# Protein abundance in untreated human HK-2 proximal tubule epithelial cells (1 to 253 of 4570)

HK-2 is an immortalized cell line derived from adult human kidney proximal tubule epithelium, widely used as a model of the tubule cells that reabsorb filtered solutes. Here the cells were grown in keratinocyte serum-free medium with a small amount of fetal bovine serum and lysed whole in urea buffer. These untreated cells served as the baseline in a study of how copper excess or copper chelation affects cytoskeletal organization and cell mechanics.

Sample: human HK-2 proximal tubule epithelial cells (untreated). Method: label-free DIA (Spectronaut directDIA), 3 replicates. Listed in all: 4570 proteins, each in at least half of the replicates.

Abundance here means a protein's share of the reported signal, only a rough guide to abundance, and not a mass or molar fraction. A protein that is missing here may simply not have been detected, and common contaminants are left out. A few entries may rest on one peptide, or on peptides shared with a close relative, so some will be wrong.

H2BC14 – Histone H2B type 1-M | 4.1%
ACTG1 – Actin, cytoplasmic 2 | 3.7%
H2AC18 – Histone H2A type 2-A | 3%
H1-4 – Histone H1.4 | 1.6%
H3C15 – Histone H3.2 | 1.5%
H4C1 – Histone H4 | 0.98%
H2AC4/H2AC25 – Histone H2A type 1-B/E | 0.94%
PPIA – Peptidyl-prolyl cis-trans isomerase A | 0.87%
HSPA8 – Heat shock cognate 71 kDa protein | 0.75%
TUBB4B – Tubulin beta-4B chain | 0.72%
ATP5F1B – ATP synthase F(1) complex subunit beta, mitochondrial | 0.67%
HSP90AB1 – Heat shock protein HSP 90-beta | 0.64%
PGAM1 – Phosphoglycerate mutase 1 | 0.64%
PDIA3 – Protein disulfide-isomerase A3 | 0.6%
EEF1A1 – Elongation factor 1-alpha 1 | 0.59%
HSP90B1 – Endoplasmin | 0.59%
TUBB2A – Tubulin beta-2A chain | 0.55%
EIF4A1 – Eukaryotic initiation factor 4A-I | 0.55%
HSPA9 – Stress-70 protein, mitochondrial | 0.53%
TUBA1B – Tubulin alpha-1B chain | 0.53%
CFL1 – Cofilin-1 | 0.52%
ATP5F1A – ATP synthase F(1) complex subunit alpha, mitochondrial | 0.52%
MIF – Macrophage migration inhibitory factor | 0.5%
GAPDH – Glyceraldehyde-3-phosphate dehydrogenase | 0.5%
ACTB – Actin, cytoplasmic 1 | 0.49%
H1-5 – Histone H1.5 | 0.48%
PHGDH – D-3-phosphoglycerate dehydrogenase | 0.45%
TPI1 – Triosephosphate isomerase | 0.45%
HSPD1 – 60 kDa heat shock protein, mitochondrial | 0.42%
TUBB – Tubulin beta chain | 0.42%
MDH2 – Malate dehydrogenase, mitochondrial | 0.41%
ENO1 – Alpha-enolase | 0.41%
HSPE1 – 10 kDa heat shock protein, mitochondrial | 0.38%
HSPA5 – Endoplasmic reticulum chaperone BiP | 0.37%
EEF1G – Elongation factor 1-gamma | 0.35%
ALDOA – Fructose-bisphosphate aldolase A | 0.34%
EEF2 – Elongation factor 2 | 0.34%
YWHAZ – 14-3-3 protein zeta/delta | 0.33%
HNRNPA2B1 – Heterogeneous nuclear ribonucleoproteins A2/B1 | 0.32%
TMSB10 – Thymosin beta-10 | 0.32%
TPM3 – Tropomyosin alpha-3 chain | 0.3%
HNRNPM – Heterogeneous nuclear ribonucleoprotein M | 0.3%
RPSA – Small ribosomal subunit protein uS2 | 0.3%
PRDX1 – Peroxiredoxin-1 | 0.29%
PTBP1 – Polypyrimidine tract-binding protein 1 | 0.28%
HNRNPC – Heterogeneous nuclear ribonucleoproteins C1/C2 | 0.27%
PFN1 – Profilin-1 | 0.26%
HNRNPU – Heterogeneous nuclear ribonucleoprotein U | 0.26%
HNRNPA1 – Heterogeneous nuclear ribonucleoprotein A1 | 0.26%
PKM – Pyruvate kinase PKM | 0.25%
EEF1D – Elongation factor 1-delta | 0.25%
HIC2 – Hypermethylated in cancer 2 protein | 0.25%
RBM3 – RNA-binding protein 3 | 0.24%
STMN1 – Stathmin | 0.24%
NME2 – Nucleoside diphosphate kinase B | 0.24%
HNRNPK – Heterogeneous nuclear ribonucleoprotein K | 0.24%
MDH1 – Malate dehydrogenase, cytoplasmic | 0.23%
RDX – Radixin | 0.22%
RPL28 – Large ribosomal subunit protein eL28 | 0.22%
YWHAB – 14-3-3 protein beta/alpha | 0.22%
RPS14 – Small ribosomal subunit protein uS11 | 0.22%
YWHAG – 14-3-3 protein gamma | 0.22%
RPL22 – Large ribosomal subunit protein eL22 | 0.22%
KHSRP – Far upstream element-binding protein 2 | 0.21%
PCNA – Proliferating cell nuclear antigen | 0.21%
MYL6 – Myosin light polypeptide 6 | 0.21%
SRSF2 – Serine/arginine-rich splicing factor 2 | 0.21%
CLTC – Clathrin heavy chain 1 | 0.21%
RPL4 – Large ribosomal subunit protein uL4 | 0.2%
PRDX5 – Peroxiredoxin-5, mitochondrial | 0.2%
RAN – GTP-binding nuclear protein Ran | 0.2%
SRSF3 – Serine/arginine-rich splicing factor 3 | 0.2%
PCBP2 – Poly(rC)-binding protein 2 | 0.2%
VIM – Vimentin | 0.19%
PGK1 – Phosphoglycerate kinase 1 | 0.19%
EEF1B2 – Elongation factor 1-beta | 0.19%
DDX39B – Spliceosome RNA helicase DDX39B | 0.19%
SFPQ – Splicing factor, proline- and glutamine-rich | 0.19%
RPL3 – Large ribosomal subunit protein uL3 | 0.19%
TPM4 – Tropomyosin alpha-4 chain | 0.18%
GOT1 – Aspartate aminotransferase, cytoplasmic | 0.18%
RPL13 – Large ribosomal subunit protein eL13 | 0.18%
CTNNA1 – Catenin alpha-1 | 0.18%
SLC25A5 – ADP/ATP translocase 2 | 0.18%
NUP205 – Nuclear pore complex protein Nup205 | 0.18%
PPP2R1A – Serine/threonine-protein phosphatase 2A 65 kDa regulatory subunit A alpha isoform | 0.18%
COX5A – Cytochrome c oxidase subunit 5A, mitochondrial | 0.18%
RPS21 – Small ribosomal subunit protein eS21 | 0.18%
RPL7A – Large ribosomal subunit protein eL8 | 0.18%
TAGLN3 – Transgelin-3 | 0.17%
RPS18 – Small ribosomal subunit protein uS13 | 0.17%
VCP – Transitional endoplasmic reticulum ATPase | 0.17%
RPL24 – Large ribosomal subunit protein eL24 | 0.17%
TKT – Transketolase | 0.17%
RPS4X – Small ribosomal subunit protein eS4, X isoform | 0.17%
TANC2 – Protein TANC2 | 0.17%
SNRPD3 – Small nuclear ribonucleoprotein Sm D3 | 0.16%
IDH3A – Isocitrate dehydrogenase [NAD] subunit alpha, mitochondrial | 0.16%
ACO2 – Aconitate hydratase, mitochondrial | 0.15%
RPL5 – Large ribosomal subunit protein uL18 | 0.15%
RANBP1 – Ran-specific GTPase-activating protein | 0.15%
ITGB5 – Integrin beta-5 | 0.15%
RPL12 – Large ribosomal subunit protein uL11 | 0.15%
ENO3 – Beta-enolase | 0.14%
SRSF6 – Serine/arginine-rich splicing factor 6 | 0.14%
RPS2 – Small ribosomal subunit protein uS5 | 0.14%
RACK1 – Small ribosomal subunit protein RACK1 | 0.14%
RPL11 – Large ribosomal subunit protein uL5 | 0.14%
NONO – Non-POU domain-containing octamer-binding protein | 0.14%
KPNB1 – Importin subunit beta-1 | 0.14%
GOT2 – Aspartate aminotransferase, mitochondrial | 0.14%
RPS20 – Small ribosomal subunit protein uS10 | 0.14%
STIP1 – Stress-induced-phosphoprotein 1 | 0.14%
RPL10 – Large ribosomal subunit protein uL16 | 0.14%
PHB1 – Prohibitin 1 | 0.14%
PTMA – Prothymosin alpha | 0.13%
RPS11 – Small ribosomal subunit protein uS17 | 0.13%
RPS6 – Small ribosomal subunit protein eS6 | 0.13%
FAU – Ubiquitin-like FUBI-ribosomal protein eS30 fusion protein | 0.13%
H2AZ1 – Histone H2A.Z | 0.13%
GSTP1 – Glutathione S-transferase P | 0.13%
HNRNPL – Heterogeneous nuclear ribonucleoprotein L | 0.13%
RPS8 – Small ribosomal subunit protein eS8 | 0.13%
CCT8 – T-complex protein 1 subunit theta | 0.13%
PSMA6 – Proteasome subunit alpha type-6 | 0.13%
H2BC12L – Histone H2B type F-S | 0.13%
TUBB6 – Tubulin beta-6 chain | 0.12%
SLC25A3 – Solute carrier family 25 member 3 | 0.12%
ANXA2 – Annexin A2 | 0.12%
RPL6 – Large ribosomal subunit protein eL6 | 0.12%
ACTC1 – Actin, alpha cardiac muscle 1 | 0.12%
ACTBL2 – Beta-actin-like protein 2 | 0.12%
CCT2 – T-complex protein 1 subunit beta | 0.12%
RPS12 – Small ribosomal subunit protein eS12 | 0.12%
DPYSL5 – Dihydropyrimidinase-related protein 5 | 0.12%
SOD1 – Superoxide dismutase [Cu-Zn] | 0.12%
RPL26 – Large ribosomal subunit protein uL24 | 0.11%
RPL13A – Large ribosomal subunit protein uL13 | 0.11%
GDI2 – Rab GDP dissociation inhibitor beta | 0.11%
PHB2 – Prohibitin-2 | 0.11%
RPL23 – Large ribosomal subunit protein uL14 | 0.11%
H3-7 – Histone H3-7 | 0.11%
RPS7 – Small ribosomal subunit protein eS7 | 0.11%
RPL31 – Large ribosomal subunit protein eL31 | 0.11%
NPM1 – Nucleophosmin | 0.11%
SHMT2 – Serine hydroxymethyltransferase, mitochondrial | 0.11%
DPYSL2 – Dihydropyrimidinase-related protein 2 | 0.11%
TXNDC5 – Thioredoxin domain-containing protein 5 | 0.11%
AHNAK2 – Protein AHNAK2 | 0.11%
YWHAH – 14-3-3 protein eta | 0.11%
LMNB1 – Lamin-B1 | 0.11%
MYEF2 – Myelin expression factor 2 | 0.11%
VDAC2 – Non-selective voltage-gated ion channel VDAC2 | 0.11%
RPL19 – Large ribosomal subunit protein eL19 | 0.11%
WDR1 – WD repeat-containing protein 1 | 0.1%
CCT5 – T-complex protein 1 subunit epsilon | 0.1%
PTGES3 – Prostaglandin E synthase 3 | 0.1%
RPS19 – Small ribosomal subunit protein eS19 | 0.1%
YWHAQ – 14-3-3 protein theta | 0.1%
RPL10A – Large ribosomal subunit protein uL1 | 0.1%
RPL35A – Large ribosomal subunit protein eL33 | 0.099%
RPS25 – Small ribosomal subunit protein eS25 | 0.098%
FKBP4 – Peptidyl-prolyl cis-trans isomerase FKBP4 | 0.097%
RPL15 – Large ribosomal subunit protein eL15 | 0.096%
POLA1 – DNA polymerase alpha catalytic subunit | 0.096%
RPL14 – Large ribosomal subunit protein eL14 | 0.095%
AHCY – Adenosylhomocysteinase | 0.095%
IDH2 – Isocitrate dehydrogenase [NADP], mitochondrial | 0.095%
CAPZA2 – F-actin-capping protein subunit alpha-2 | 0.095%
HSP90AA1 – Heat shock protein HSP 90-alpha | 0.094%
UQCRFS1P1/UQCRFS1 – Putative cytochrome b-c1 complex subunit Rieske-like protein 1 | 0.093%
CLIC1 – Chloride intracellular channel protein 1 | 0.093%
RPL21 – Large ribosomal subunit protein eL21 | 0.093%
PCBP1 – Poly(rC)-binding protein 1 | 0.092%
LSM3 – U6 snRNA-associated Sm-like protein LSm3 | 0.092%
GCSH – Glycine cleavage system H protein, mitochondrial | 0.091%
RPL7 – Large ribosomal subunit protein uL30 | 0.09%
RPS23 – Small ribosomal subunit protein uS12 | 0.09%
ATP5PO – ATP synthase peripheral stalk subunit OSCP, mitochondrial | 0.089%
UBE2V1 – Ubiquitin-conjugating enzyme E2 variant 1 | 0.088%
TARDBP – TAR DNA-binding protein 43 | 0.088%
PABPC1 – Polyadenylate-binding protein 1 | 0.088%
ATP6V1A – V-type proton ATPase catalytic subunit A | 0.087%
ERH – Enhancer of rudimentary homolog | 0.087%
EFTUD2 – 116 kDa U5 small nuclear ribonucleoprotein component | 0.087%
RPS3A – Small ribosomal subunit protein eS1 | 0.087%
ACADS – Short-chain specific acyl-CoA dehydrogenase, mitochondrial | 0.086%
UPF2 – Regulator of nonsense transcripts 2 | 0.086%
DDX5 – Probable ATP-dependent RNA helicase DDX5 | 0.086%
RPL8 – Large ribosomal subunit protein uL2 | 0.086%
YWHAE – 14-3-3 protein epsilon | 0.084%
UBE2V2 – Ubiquitin-conjugating enzyme E2 variant 2 | 0.084%
RPS27 – Small ribosomal subunit protein eS27 | 0.084%
RPL30 – Large ribosomal subunit protein eL30 | 0.084%
HNRNPH1 – Heterogeneous nuclear ribonucleoprotein H | 0.083%
EIF5A – Eukaryotic translation initiation factor 5A-1 | 0.083%
ACAP1 – Arf-GAP with coiled-coil, ANK repeat and PH domain-containing protein 1 | 0.082%
HNRNPF – Heterogeneous nuclear ribonucleoprotein F | 0.081%
UBA1 – Ubiquitin-like modifier-activating enzyme 1 | 0.081%
ELAVL1 – ELAV-like protein 1 | 0.079%
RPS15A – Small ribosomal subunit protein uS8 | 0.079%
RTCB – RNA-splicing ligase RtcB homolog | 0.079%
SRSF1 – Serine/arginine-rich splicing factor 1 | 0.078%
CAPZB – F-actin-capping protein subunit beta | 0.078%
RPL35 – Large ribosomal subunit protein uL29 | 0.078%
HMGB1 – High mobility group protein B1 | 0.077%
CALD1 – Caldesmon | 0.077%
CAPRIN1 – Caprin-1 | 0.076%
PARK7 – Parkinson disease protein 7 | 0.076%
PSMD11 – 26S proteasome non-ATPase regulatory subunit 11 | 0.075%
HSPH1 – Heat shock protein 105 kDa | 0.075%
TCP1 – T-complex protein 1 subunit alpha | 0.075%
RPS17 – Small ribosomal subunit protein eS17 | 0.074%
FUBP1 – Far upstream element-binding protein 1 | 0.074%
OGDH – 2-oxoglutarate dehydrogenase complex component E1 | 0.074%
ATP1A1 – Sodium/potassium-transporting ATPase subunit alpha-1 | 0.073%
MCM2 – DNA replication licensing factor MCM2 | 0.073%
AHNAK – Neuroblast differentiation-associated protein AHNAK | 0.073%
LMNA – Prelamin-A/C | 0.073%
CORO6 – Coronin-6 | 0.072%
MYH9 – Myosin-9 | 0.072%
RPS3 – Small ribosomal subunit protein uS3 | 0.072%
MYL12B/MYL12A – Myosin regulatory light chain 12B | 0.072%
ANXA1 – Annexin A1 | 0.072%
PRDX6 – Peroxiredoxin-6 | 0.072%
ITPA – Inosine triphosphate pyrophosphatase | 0.071%
ADGRL2 – Adhesion G protein-coupled receptor L2 | 0.07%
HNRNPD – Heterogeneous nuclear ribonucleoprotein D0 | 0.07%
RUVBL2 – RuvB-like 2 | 0.07%
RPS16 – Small ribosomal subunit protein uS9 | 0.069%
VDAC1 – Non-selective voltage-gated ion channel VDAC1 | 0.069%
RNPS1 – RNA-binding protein with serine-rich domain 1 | 0.069%
DDX3Y – ATP-dependent RNA helicase DDX3Y | 0.069%
RPLP2 – Large ribosomal subunit protein P2 | 0.068%
DYNLRB1 – Dynein light chain roadblock-type 1 | 0.068%
CALR – Calreticulin | 0.068%
PDHB – Pyruvate dehydrogenase E1 component subunit beta, mitochondrial | 0.068%
LDHA – L-lactate dehydrogenase A chain | 0.067%
PFAS – Phosphoribosylformylglycinamidine synthase | 0.067%
ATP5ME – ATP synthase F(0) complex subunit e, mitochondrial | 0.067%
DDX17 – Probable ATP-dependent RNA helicase DDX17 | 0.067%
RPL36 – Large ribosomal subunit protein eL36 | 0.067%
SEPTIN11 – Septin-11 | 0.067%
KATNAL2 – Katanin p60 ATPase-containing subunit A-like 2 | 0.067%
RPS28 – Small ribosomal subunit protein eS28 | 0.067%
RPS13 – Small ribosomal subunit protein uS15 | 0.067%
RPL32 – Large ribosomal subunit protein eL32 | 0.066%
RPS29 – Small ribosomal subunit protein uS14 | 0.066%
ST13 – Hsc70-interacting protein | 0.066%
PSMC3 – 26S proteasome regulatory subunit 6A | 0.066%
CS – Citrate synthase, mitochondrial | 0.066%
TBCA – Tubulin-specific chaperone A | 0.066%
CHD4 – Chromodomain-helicase-DNA-binding protein 4 | 0.066%

Histones, cytoplasmic actin and tubulins lead the list, followed by chaperones (HSPA8, HSP90AB1, HSPD1, BiP), translation factors and glycolytic enzymes such as PGAM1, GAPDH, TPI1, ENO1 and ALDOA, as expected for a proliferating epithelial cell line. Actin-binding proteins including cofilin-1, profilin-1, thymosin beta-10 and tropomyosin alpha-3 also rank highly. The serine-synthesis enzyme PHGDH is notably abundant.